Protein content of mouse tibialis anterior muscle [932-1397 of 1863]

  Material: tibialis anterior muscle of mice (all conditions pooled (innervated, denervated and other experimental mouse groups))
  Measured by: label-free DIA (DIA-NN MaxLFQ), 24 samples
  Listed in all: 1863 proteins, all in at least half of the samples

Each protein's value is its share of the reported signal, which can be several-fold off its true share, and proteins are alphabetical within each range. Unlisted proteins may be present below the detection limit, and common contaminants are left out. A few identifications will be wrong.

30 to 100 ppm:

| symbol | name |
| --- | --- |
| Acad8 | Isobutyryl-CoA dehydrogenase, mitochondrial |
| Aco1 | Cytoplasmic aconitate hydratase |
| Acsl6 | Long-chain-fatty-acid--CoA ligase 6 |
| Afg3l2 | Mitochondrial inner membrane m-AAA protease component AFG3L2 |
| Aimp1 | Aminoacyl tRNA synthase complex-interacting multifunctional protein 1 |
| Ak4 | Adenylate kinase 4, mitochondrial |
| Akt2 | RAC-beta serine/threonine-protein kinase |
| Aldh1a1 | Aldehyde dehydrogenase 1A1 |
| Aldh7a1 | Alpha-aminoadipic semialdehyde dehydrogenase |
| Angptl7 | Angiopoietin-related protein 7 |
| Ank3 | Ankyrin-3 |
| Anxa4 | Annexin A4 |
| Ap2b1 | AP-2 complex subunit beta |
| Apeh | Acylamino-acid-releasing enzyme |
| Aprt | Adenine phosphoribosyltransferase |
| Arpc2 | Actin-related protein 2/3 complex subunit 2 |
| As3mt | Arsenite methyltransferase |
| Asrgl1 | Isoaspartyl peptidase/L-asparaginase |
| Atp6v1f | V-type proton ATPase subunit F |
| Blmh | Bleomycin hydrolase |
| Blvra | Biliverdin reductase A |
| Bola1 | BolA-like protein 1 |
| Bola2 | BolA-like protein 2 |
| Ca2 | Carbonic anhydrase 2 |
| Capg | Macrophage-capping protein |
| Cars1 | Cysteine--tRNA ligase, cytoplasmic |
| Cavin3 | Caveolae-associated protein 3 |
| Cbr2 | Carbonyl reductase [NADPH] 2 |
| Cct3 | T-complex protein 1 subunit gamma |
| Cct4 | T-complex protein 1 subunit delta |
| Cd151 | CD151 antigen |
| Cfl1 | Cofilin-1 |
| Ckb | Creatine kinase B-type |
| Clybl | Citramalyl-CoA lyase, mitochondrial |
| Cndp2 | Cytosolic non-specific dipeptidase |
| Col18a1 | Collagen alpha-1(XVIII) chain |
| Cops3 | COP9 signalosome complex subunit 3 |
| Coro6 | Coronin-6 |
| Cyb5a | Cytochrome b5 |
| Czib | CXXC motif containing zinc binding protein |
| Dag1 | Dystroglycan 1 |
| Dctn1 | Dynactin subunit 1 |
| Dcun1d2 | DCN1-like protein 2 |
| Ddx19a | ATP-dependent RNA helicase DDX19A |
| Ddx39b | Spliceosome RNA helicase Ddx39b |
| Dglucy | D-glutamate cyclase, mitochondrial |
| Dnaja4 | DnaJ homolog subfamily A member 4 |
| Ech1 | Delta(3,5)-Delta(2,4)-dienoyl-CoA isomerase, mitochondrial |
| Ehbp1l1 | EH domain-binding protein 1-like protein 1 |
| Eif3j1/Eif3j2 | Eukaryotic translation initiation factor 3 subunit J-A |
| Eif4e | Eukaryotic translation initiation factor 4E |
| Eif4g1 | Eukaryotic translation initiation factor 4 gamma 1 |
| Entpd1 | Ectonucleoside triphosphate diphosphohydrolase 1 |
| Erp44 | Endoplasmic reticulum resident protein 44 |
| Fam114a2 | Protein FAM114A2 |
| Fbl | rRNA 2'-O-methyltransferase fibrillarin |
| Fn3k | Fructosamine-3-kinase |
| Fscn1 | Fascin |
| Ftl1 | Ferritin light chain 1 |
| Fundc2 | FUN14 domain-containing protein 2 |
| Gnai2 | Guanine nucleotide-binding protein G(i) subunit alpha-2 |
| Gspt1 | Eukaryotic peptide chain release factor GTP-binding subunit ERF3A |
| Gstk1 | Glutathione S-transferase kappa 1 |
| Gstt1 | Glutathione S-transferase theta-1 |
| Gstz1 | Maleylacetoacetate isomerase |
| Hdlbp | Vigilin |
| Hint2 | Adenosine 5'-monophosphoramidase HINT2 |
| Hnrnpab | Heterogeneous nuclear ribonucleoprotein A/B |
| Hnrnpd | Heterogeneous nuclear ribonucleoprotein D0 |
| Hnrnpm | Heterogeneous nuclear ribonucleoprotein M |
| Hnrnpul2 | Heterogeneous nuclear ribonucleoprotein U-like protein 2 |
| Hsdl2 | Hydroxysteroid dehydrogenase-like protein 2 |
| Ighg2b | Immunoglobulin heavy constant gamma 2B |
| Impa1 | Inositol monophosphatase 1 |
| Isoc2a | Isochorismatase domain-containing protein 2A |
| Itih3 | Inter-alpha-trypsin inhibitor heavy chain H3 |
| Kars1 | Lysine--tRNA ligase |
| Kif5b | Kinesin-1 heavy chain |
| Ktn1 | Kinectin |
| Lgals3 | Galectin-3 |
| Lman1 | Protein ERGIC-53 |
| Lypla1 | Acyl-protein thioesterase 1 |
| Macroh2a1 | Core histone macro-H2A.1 |
| Map2k4 | Dual specificity mitogen-activated protein kinase kinase 4 |
| Map4 | Microtubule-associated protein 4 |
| Mapre3 | Microtubule-associated protein RP/EB family member 3 |
| Metap1 | Methionine aminopeptidase 1 |
| Mmgt1 | ER membrane protein complex subunit 5 |
| Mospd1 | Motile sperm domain-containing protein 1 |
| Msrb3 | Methionine-R-sulfoxide reductase B3, mitochondrial |
| Mtdh | Protein LYRIC |
| Mtfp1 | Mitochondrial fission process protein 1 |
| Mthfd1 | C-1-tetrahydrofolate synthase, cytoplasmic |
| Mtm1 | Myotubularin |
| Myl6b | Myosin light chain 6B |
| Myo18a | Unconventional myosin-XVIIIa |
| Myorg | Myogenesis-regulating glycosidase |
| Naa50 | N-alpha-acetyltransferase 50 |
| Napg | Gamma-soluble NSF attachment protein |
| Ndufs7 | NADH dehydrogenase [ubiquinone] iron-sulfur protein 7, mitochondrial |
| Nefh | Neurofilament heavy polypeptide |
| Nefl | Neurofilament light polypeptide |
| Nek7 | Serine/threonine-protein kinase Nek7 |
| Nek9 | Serine/threonine-protein kinase Nek9 |
| Nherf2 | Na(+)/H(+) exchange regulatory cofactor NHE-RF2 |
| Nit1 | Deaminated glutathione amidase |
| Nploc4 | Nuclear protein localization protein 4 homolog |
| Nsfl1c | NSFL1 cofactor p47 |
| Nt5dc3 | 5'-nucleotidase domain-containing protein 3 |
| Nudt16 | U8 snoRNA-decapping enzyme |
| Paics | Bifunctional phosphoribosylaminoimidazole carboxylase/phosphoribosylaminoimidazole succinocarboxamide synthetase |
| Pank4 | 4'-phosphopantetheine phosphatase |
| Pdhx | Pyruvate dehydrogenase protein X component, mitochondrial |
| Pgls | 6-phosphogluconolactonase |
| Phospho1 | Phosphoethanolamine/phosphocholine phosphatase |
| Phykpl | 5-phosphohydroxy-L-lysine phospho-lyase |
| Pin4 | Peptidyl-prolyl cis-trans isomerase NIMA-interacting 4 |
| Plg | Plasminogen |
| Pmm2 | Phosphomannomutase 2 |
| Pon2 | Serum paraoxonase/arylesterase 2 |
| Ppp1r12b | Protein phosphatase 1 regulatory subunit 12B |
| Ppp1r14b | Protein phosphatase 1 regulatory subunit 14B |
| Ppp5c | Serine/threonine-protein phosphatase 5 |
| Prep | Prolyl endopeptidase |
| Psmc1 | 26S proteasome regulatory subunit 4 |
| Psmd14 | 26S proteasome non-ATPase regulatory subunit 14 |
| Psme1 | Proteasome activator complex subunit 1 |
| Ptges2 | Prostaglandin E synthase 2 |
| Ptgr3 | Prostaglandin reductase-3 |
| Qars1 | Glutamine--tRNA ligase |
| Qdpr | Dihydropteridine reductase |
| Rala | Ras-related protein Ral-A |
| Rpl18 | Large ribosomal subunit protein eL18 |
| Rpl23 | Large ribosomal subunit protein uL14 |
| Rpl30 | Large ribosomal subunit protein eL30 |
| Rpl32 | Large ribosomal subunit protein eL32 |
| Rpl9 | Large ribosomal subunit protein uL6 |
| Rps15 | Small ribosomal subunit protein uS19 |
| Rps24 | Small ribosomal subunit protein eS24 |
| Rps27l | Small ribosomal subunit protein eS27-like |
| Sars1 | Serine--tRNA ligase, cytoplasmic |
| Sbds | Ribosome maturation protein SBDS |
| Sdr39u1 | Epimerase family protein SDR39U1 |
| Sec22b | Vesicle-trafficking protein SEC22b |
| Septin2 | Septin-2 |
| Sfpq | Splicing factor, proline- and glutamine-rich |
| Sh3glb1 | Endophilin-B1 |
| Slc2a4 | Solute carrier family 2, facilitated glucose transporter member 4 |
| Slirp | SRA stem-loop-interacting RNA-binding protein, mitochondrial |
| Spag9 | C-Jun-amino-terminal kinase-interacting protein 4 |
| Spr | Sepiapterin reductase |
| Srsf3 | Serine/arginine-rich splicing factor 3 |
| Stt3b | Dolichyl-diphosphooligosaccharide--protein glycosyltransferase subunit STT3B |
| Svil | Supervillin |
| Taco1 | Translational activator of cytochrome c oxidase 1 |
| Timm10 | Mitochondrial import inner membrane translocase subunit Tim10 |
| Tln1 | Talin-1 |
| Tmem143 | Transmembrane protein 143 |
| Tmx3 | Protein disulfide-isomerase TMX3 |
| Tor1aip1 | Torsin-1A-interacting protein 1 |
| Trip10 | Cdc42-interacting protein 4 |
| Txnrd2 | Thioredoxin reductase 2, mitochondrial |
| Ubqln1 | Ubiquilin-1 |
| Ubxn1 | UBX domain-containing protein 1 |
| Uchl3 | Ubiquitin carboxyl-terminal hydrolase isozyme L3 |
| Usp15 | Ubiquitin carboxyl-terminal hydrolase 15 |
| Vps36 | Vacuolar protein-sorting-associated protein 36 |
| Wars1 | Tryptophan--tRNA ligase, cytoplasmic |
| Ybx3 | Y-box-binding protein 3 |

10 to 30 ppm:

| gene name | name |
| --- | --- |
| Aamdc | Mth938 domain-containing protein |
| Abcb7 | Iron-sulfur clusters transporter ABCB7, mitochondrial |
| Abcc9 | ATP-binding cassette sub-family C member 9 |
| Acacb | Acetyl-CoA carboxylase 2 |
| Acot4 | Peroxisomal succinyl-coenzyme A thioesterase |
| Acot9 | Acyl-coenzyme A thioesterase 9, mitochondrial |
| Actr3 | Actin-related protein 3 |
| Acy1 | Aminoacylase-1 |
| Acyp1 | Acylphosphatase-1 |
| Afm | Afamin |
| Aimp2 | Aminoacyl tRNA synthase complex-interacting multifunctional protein 2 |
| Ak2 | Adenylate kinase 2, mitochondrial |
| Akr1e2 | 1,5-anhydro-D-fructose reductase |
| Akt1s1 | Proline-rich AKT1 substrate 1 |
| Alad | Delta-aminolevulinic acid dehydratase |
| Alpk3 | Alpha-protein kinase 3 |
| Alyref | THO complex subunit 4 |
| Anxa3 | Annexin A3 |
| Ap2a2 | AP-2 complex subunit alpha-2 |
| Ap2m1 | AP-2 complex subunit mu |
| Apip | Methylthioribulose-1-phosphate dehydratase |
| Apmap | Adipocyte plasma membrane-associated protein |
| Apoe | Apolipoprotein E |
| Apool | MICOS complex subunit Mic27 |
| Aqp1 | Aquaporin-1 |
| Arcn1 | Coatomer subunit delta |
| Arih1 | E3 ubiquitin-protein ligase ARIH1 |
| Atox1 | Copper transport protein ATOX1 |
| Atp1a1 | Sodium/potassium-transporting ATPase subunit alpha-1 |
| Atp1b1 | Sodium/potassium-transporting ATPase subunit beta-1 |
| Atp1b2 | Sodium/potassium-transporting ATPase subunit beta-2 |
| Atp4a | Potassium-transporting ATPase alpha chain 1 |
| Atp6v1d | V-type proton ATPase subunit D |
| Bcam | Basal cell adhesion molecule |
| Bcap31 | B-cell receptor-associated protein 31 |
| Bckdha | 2-oxoisovalerate dehydrogenase subunit alpha, mitochondrial |
| Bcl2l13 | Bcl-2-like protein 13 |
| Bdh1 | D-beta-hydroxybutyrate dehydrogenase, mitochondrial |
| Blvrb | Flavin reductase (NADPH) |
| Bpnt2 | Golgi-resident adenosine 3',5'-bisphosphate 3'-phosphatase |
| Btf3 | Transcription factor BTF3 |
| C4b | Complement C4-B |
| Cacng1 | Voltage-dependent calcium channel gamma-1 subunit |
| Cacybp | Calcyclin-binding protein |
| Ccdc47 | PAT complex subunit CCDC47 |
| Cct7 | T-complex protein 1 subunit eta |
| Cd38 | ADP-ribosyl cyclase/cyclic ADP-ribose hydrolase 1 |
| Cdnf | Cerebral dopamine neurotrophic factor |
| Cep152 | Centrosomal protein of 152 kDa |
| Cfd | Complement factor D |
| Cfh | Complement factor H |
| Chmp4b | Charged multivesicular body protein 4b |
| Chp1 | Calcineurin B homologous protein 1 |
| Cisd3 | CDGSH iron-sulfur domain-containing protein 3, mitochondrial |
| Ckap5 | Cytoskeleton-associated protein 5 |
| Clic5 | Chloride intracellular channel protein 5 |
| Cluh | Clustered mitochondria protein homolog |
| Cma1 | Chymase |
| Cmas | N-acylneuraminate cytidylyltransferase |
| Cnpy2 | Protein canopy homolog 2 |
| Col4a2 | Collagen alpha-2(IV) chain |
| Copb2 | Coatomer subunit beta' |
| Cops5 | COP9 signalosome complex subunit 5 |
| Cops6 | COP9 signalosome complex subunit 6 |
| Cops7a | COP9 signalosome complex subunit 7a |
| Cpne1 | Copine-1 |
| Cpox | Oxygen-dependent coproporphyrinogen-III oxidase, mitochondrial |
| Cpped1 | Serine/threonine-protein phosphatase CPPED1 |
| Cradd | Death domain-containing protein CRADD |
| Cryz | Quinone oxidoreductase |
| Csnk2a1 | Casein kinase II subunit alpha |
| Csrp3 | Cysteine and glycine-rich protein 3 |
| Cul1 | Cullin-1 |
| Cul2 | Cullin-2 |
| Cul4a | Cullin-4A |
| Cyrib | CYFIP-related Rac1 interactor B |
| Dbt | Lipoamide acyltransferase component of branched-chain alpha-keto acid dehydrogenase complex, mitochondrial |
| Dcaf8 | DDB1- and CUL4-associated factor 8 |
| Dcakd | Dephospho-CoA kinase domain-containing protein |
| Ddx5 | Probable ATP-dependent RNA helicase DDX5 |
| Ddx6 | Probable ATP-dependent RNA helicase DDX6 |
| Dnaja3 | DnaJ homolog subfamily A member 3, mitochondrial |
| Dnajc11 | DnaJ homolog subfamily C member 11 |
| Dnm2 | Dynamin-2 |
| Dpp9 | Dipeptidyl peptidase 9 |
| Eci2 | Enoyl-CoA delta isomerase 2 |
| Ecpas | Proteasome adapter and scaffold protein ECM29 |
| Eif2a | Eukaryotic translation initiation factor 2A |
| Eif3b | Eukaryotic translation initiation factor 3 subunit B |
| Eif3f | Eukaryotic translation initiation factor 3 subunit F |
| Eif3h | Eukaryotic translation initiation factor 3 subunit H |
| Eif3k | Eukaryotic translation initiation factor 3 subunit K |
| Eif4a3 | Eukaryotic initiation factor 4A-III |
| Eif4b | Eukaryotic translation initiation factor 4B |
| Eif4g3 | Eukaryotic translation initiation factor 4 gamma 3 |
| Eif4h | Eukaryotic translation initiation factor 4H |
| Emc1 | ER membrane protein complex subunit 1 |
| Enoph1 | Enolase-phosphatase E1 |
| Ephx1 | Epoxide hydrolase 1 |
| Ephx2 | Bifunctional epoxide hydrolase 2 |
| Epm2aip1 | EPM2A-interacting protein 1 |
| Ethe1 | Persulfide dioxygenase ETHE1, mitochondrial |
| F13a1 | Coagulation factor XIII A chain |
| Fabp5 | Fatty acid-binding protein 5 |
| Faf1 | FAS-associated factor 1 |
| Farsb | Phenylalanine--tRNA ligase beta subunit |
| Fermt2 | Fermitin family homolog 2 |
| Fis1 | Mitochondrial fission 1 protein |
| Fitm1 | Fat storage-inducing transmembrane protein 1 |
| Flnb | Filamin-B |
| Fxn | Frataxin, mitochondrial |
| G3bp2 | Ras GTPase-activating protein-binding protein 2 |
| Ganab | Neutral alpha-glucosidase AB |
| Gcdh | Glutaryl-CoA dehydrogenase, mitochondrial |
| Get3 | ATPase GET3 |
| Gfer | FAD-linked sulfhydryl oxidase ALR |
| Glul | Glutamine synthetase |
| Gpc1 | Glypican-1 |
| Gpd1l | Glycerol-3-phosphate dehydrogenase 1-like protein |
| Gps1 | COP9 signalosome complex subunit 1 |
| H6pd | GDH/6PGL endoplasmic bifunctional protein |
| Hectd1 | E3 ubiquitin-protein ligase HECTD1 |
| Hmgb2 | High mobility group protein B2 |
| Hmgcl | Hydroxymethylglutaryl-CoA lyase, mitochondrial |
| Hmox2 | Heme oxygenase 2 |
| Hnrnpa1 | Heterogeneous nuclear ribonucleoprotein A1 |
| Hnrnpdl | Heterogeneous nuclear ribonucleoprotein D-like |
| Hnrnpf | Heterogeneous nuclear ribonucleoprotein F |
| Hnrnpl | Heterogeneous nuclear ribonucleoprotein L |
| Hp | Haptoglobin |
| Hras | GTPase HRas |
| Hrg | Histidine-rich glycoprotein |
| Hsd17b4 | Peroxisomal multifunctional enzyme type 2 |
| Hsd17b8 | (3R)-3-hydroxyacyl-CoA dehydrogenase |
| Hspa12b | Heat shock 70 kDa protein 12B |
| Htra2 | Serine protease HTRA2, mitochondrial |
| Iars1 | Isoleucine--tRNA ligase, cytoplasmic |
| Iba57 | Iron-sulfur cluster assembly factor IBA57, mitochondrial |
| Ighg1 | Ig gamma-1 chain C region secreted form |
| Ighm | Immunoglobulin heavy constant mu |
| Ilk | Scaffold protein ILK |
| Impdh2 | Inosine-5'-monophosphate dehydrogenase 2 |
| Ipo5 | Importin-5 |
| Isoc1 | Isochorismatase domain-containing protein 1 |
| Itga7 | Integrin alpha-7 |
| Itih1 | Inter-alpha-trypsin inhibitor heavy chain H1 |
| Itih2 | Inter-alpha-trypsin inhibitor heavy chain H2 |
| Kif13a | Kinesin-like protein KIF13A |
| Klc2 | Kinesin light chain 2 |
| Klhl31 | Kelch-like protein 31 |
| L2hgdh | L-2-hydroxyglutarate dehydrogenase, mitochondrial |
| Lactb | Serine beta-lactamase-like protein LACTB, mitochondrial |
| Lama4 | Laminin subunit alpha-4 |
| Lhpp | Phospholysine phosphohistidine inorganic pyrophosphate phosphatase |
| Lrrc47 | Leucine-rich repeat-containing protein 47 |
| Ltf | Lactotransferrin |
| Magt1 | Dolichyl-diphosphooligosaccharide--protein glycosyltransferase subunit MAGT1 |
| Map1lc3b | Microtubule-associated protein 1 light chain 3 beta |
| Map2k2 | Dual specificity mitogen-activated protein kinase kinase 2 |
| Mapk14 | Mitogen-activated protein kinase 14 |
| Mcpt4 | Mast cell protease 4 |
| Mcts1 | Malignant T-cell-amplified sequence 1 |
| Mdp1 | Magnesium-dependent phosphatase 1 |
| Mecr | Enoyl-[acyl-carrier-protein] reductase, mitochondrial |
| Mfge8 | Lactadherin |
| Mlec | Malectin |
| Mmab | Corrinoid adenosyltransferase MMAB |
| Mmut | Methylmalonyl-CoA mutase, mitochondrial |
| Mob1b/Mob1a | MOB kinase activator 1B |
| Mpc1 | Mitochondrial pyruvate carrier 1 |
| Mri1 | Methylthioribose-1-phosphate isomerase |
| Mrpl12 | Large ribosomal subunit protein bL12m |
| Mrps22 | Small ribosomal subunit protein mS22 |
| Mustn1 | Musculoskeletal embryonic nuclear protein 1 |
| Myh7b | Myosin-7B |
| Myo1c | Unconventional myosin-Ic |
| Myoc | Myocilin |
| Nadk2 | NAD kinase 2, mitochondrial |
| Napa | Alpha-soluble NSF attachment protein |
| Ndufaf5 | Arginine-hydroxylase NDUFAF5, mitochondrial |
| Nedd4 | E3 ubiquitin-protein ligase NEDD4 |
| Nefm | Neurofilament medium polypeptide |
| Nmnat3 | Nicotinamide/nicotinic acid mononucleotide adenylyltransferase 3 |
| Nomo1 | BOS complex subunit NOMO1 |
| Nono | Non-POU domain-containing octamer-binding protein |
| Npepl1 | Probable aminopeptidase NPEPL1 |
| Nt5c | 5'(3')-deoxyribonucleotidase, cytosolic type |
| Nutf2 | Nuclear transport factor 2 |
| Ociad1 | OCIA domain-containing protein 1 |
| P01647 | Ig kappa chain V-V region HP 124E1 |
| Pabpc1 | Polyadenylate-binding protein 1 |
| Pacsin2 | Protein kinase C and casein kinase substrate in neurons protein 2 |
| Pcyt1a | Choline-phosphate cytidylyltransferase A |
| Pcyt2 | Ethanolamine-phosphate cytidylyltransferase |
| Pdap1 | 28 kDa heat- and acid-stable phosphoprotein |
| Pdcd5 | Programmed cell death protein 5 |
| Pdcd6 | Programmed cell death protein 6 |
| Pdia4 | Protein disulfide-isomerase A4 |
| Pdxk | Pyridoxal kinase |
| Pepd | Xaa-Pro dipeptidase |
| Pex19 | Peroxisomal biogenesis factor 19 |
| Pfdn1 | Prefoldin subunit 1 |
| Pfdn2 | Prefoldin subunit 2 |
| Pfkfb1 | 6-phosphofructo-2-kinase/fructose-2,6-bisphosphatase 1 |
| Pgm3 | Phosphoacetylglucosamine mutase |
| Pin1 | Peptidyl-prolyl cis-trans isomerase NIMA-interacting 1 |
| Plaa | Phospholipase A-2-activating protein |
| Plcd4 | 1-phosphatidylinositol 4,5-bisphosphate phosphodiesterase delta-4 |
| Pmpcb | Mitochondrial-processing peptidase subunit beta |
| Pnp | Purine nucleoside phosphorylase |
| Podxl | Podocalyxin |
| Postn | Periostin |
| Ppm1a | Protein phosphatase 1A |
| Ppp6r3 | Serine/threonine-protein phosphatase 6 regulatory subunit 3 |
| Prkag1 | 5'-AMP-activated protein kinase subunit gamma-1 |
| Prkcsh | Glucosidase 2 subunit beta |
| Prmt1 | Protein arginine N-methyltransferase 1 |
| Prorsd1 | Prolyl-tRNA synthetase associated domain-containing protein 1 |
| Psmb6 | Proteasome subunit beta type-6 |
| Psmd4 | 26S proteasome non-ATPase regulatory subunit 4 |
| Ptges3 | Prostaglandin E synthase 3 |
| Ptges3l | Putative protein PTGES3L |
| Ptpa | Serine/threonine-protein phosphatase 2A activator |
| Rab14 | Ras-related protein Rab-14 |
| Rab1a | Ras-related protein Rab-1A |
| Rab7a | Ras-related protein Rab-7a |
| Rabggtb | Geranylgeranyl transferase type-2 subunit beta |
| Rad23b | UV excision repair protein RAD23 homolog B |
| Rap1a | Ras-related protein Rap-1A |
| Rbbp7 | Histone-binding protein RBBP7 |
| Rbm14 | RNA-binding protein 14 |
| Rbm24 | RNA-binding protein 24 |
| Rcn2 | Reticulocalbin-2 |
| Rdh14 | Retinol dehydrogenase 14 |
| Rpia | Ribose-5-phosphate isomerase |
| Rpl11 | Large ribosomal subunit protein uL5 |
| Rpl23a | Large ribosomal subunit protein uL23 |
| Rpl24 | Large ribosomal subunit protein eL24 |
| Rpl28 | Large ribosomal subunit protein eL28 |
| Rpl35a | Large ribosomal subunit protein eL33 |
| Rpn2 | Dolichyl-diphosphooligosaccharide--protein glycosyltransferase subunit 2 |
| Rps26 | Small ribosomal subunit protein eS26 |
| Rps6ka3 | Ribosomal protein S6 kinase alpha-3 |
| Rras | Ras-related protein R-Ras |
| Rtn3 | Reticulon-3 |
| S100a4 | Protein S100-A4 |
| Sar1a | Small COPII coat GTPase SAR1A |
| Sdhd | Succinate dehydrogenase [ubiquinone] cytochrome b small subunit, mitochondrial |
| Sec31a | Protein transport protein Sec31A |
| Serpina6 | Corticosteroid-binding globulin |
| Sf3b1 | Splicing factor 3B subunit 1 |
| Sgcd | Delta-sarcoglycan |
| Sirt5 | NAD-dependent protein deacylase sirtuin-5, mitochondrial |
| Snrpd2 | Small nuclear ribonucleoprotein Sm D2 |
| Snx12 | Sorting nexin-12 |
| Sqstm1 | Sequestosome-1 |
| Srsf1 | Serine/arginine-rich splicing factor 1 |
| Srsf2 | Serine/arginine-rich splicing factor 2 |
| Ssr4 | Translocon-associated protein subunit delta |
| Stim1 | Stromal interaction molecule 1 |
| Strap | Serine-threonine kinase receptor-associated protein |
| Strn3 | Striatin-3 |
| Stt3a | Dolichyl-diphosphooligosaccharide--protein glycosyltransferase subunit STT3A |
| Sun2 | SUN domain-containing protein 2 |
| Tars1 | Threonine--tRNA ligase 1, cytoplasmic |
| Thrap3 | Thyroid hormone receptor-associated protein 3 |
| Timm10b | Mitochondrial import inner membrane translocase subunit Tim10 B |
| Timm44 | Mitochondrial import inner membrane translocase subunit TIM44 |
| Tkt | Transketolase |
| Tln2 | Talin-2 |
| Tmed2 | Transmembrane emp24 domain-containing protein 2 |
| Tmem65 | Transmembrane protein 65 |
| Tmpo | Lamina-associated polypeptide 2, isoforms beta/delta/epsilon/gamma |
| Tomm70 | Mitochondrial import receptor subunit TOM70 |
| Tpp2 | Tripeptidyl-peptidase 2 |
| Tpr | Nucleoprotein TPR |
| Tpsb2 | Tryptase beta-2 |
| Trim28 | Transcription intermediary factor 1-beta |
| Trmt112 | Multifunctional methyltransferase subunit TRM112-like protein |
| Tsfm | Elongation factor Ts, mitochondrial |
| Tsn | Translin |
| Tubb2a | Tubulin beta-2A chain |
| Ube2i | SUMO-conjugating enzyme UBC9 |
| Ube2m | NEDD8-conjugating enzyme Ubc12 |
| Ubr4 | E3 ubiquitin-protein ligase UBR4 |
| Ufd1 | Ubiquitin recognition factor in ER-associated degradation protein 1 |
| Ufsp2 | Ufm1-specific protease 2 |
| Uggt1 | UDP-glucose:glycoprotein glucosyltransferase 1 |
| Usp4 | Ubiquitin carboxyl-terminal hydrolase 4 |
| Usp9x | Ubiquitin carboxyl-terminal hydrolase 9X |
| Vbp1 | Prefoldin subunit 3 |
| Vps25 | Vacuolar protein-sorting-associated protein 25 |
| Vwa5a | von Willebrand factor A domain-containing protein 5A |
| Vwa8 | von Willebrand factor A domain-containing protein 8 |
| Xpo1 | Exportin-1 |
| Yme1l1 | ATP-dependent zinc metalloprotease YME1L1 |
| Zmpste24 | CAAX prenyl protease 1 homolog |